**tpiA Triosephosphate isomerase, Proteus mirabilis**

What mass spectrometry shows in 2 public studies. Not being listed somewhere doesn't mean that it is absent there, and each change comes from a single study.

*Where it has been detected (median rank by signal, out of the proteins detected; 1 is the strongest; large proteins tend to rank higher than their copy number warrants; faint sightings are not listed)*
cultured cells	rank 61 of 1700 (1 study)
biofilm (Proteus mirabilis with Escherichia coli)	rank 220 of 5300 (1 study)
biofilm (Proteus mirabilis with Escherichia coli with Enterococcus faecalis)	rank 240 of 5700 (1 study)
biofilm (Proteus mirabilis with Enterococcus faecalis)	rank 270 of 5000 (1 study)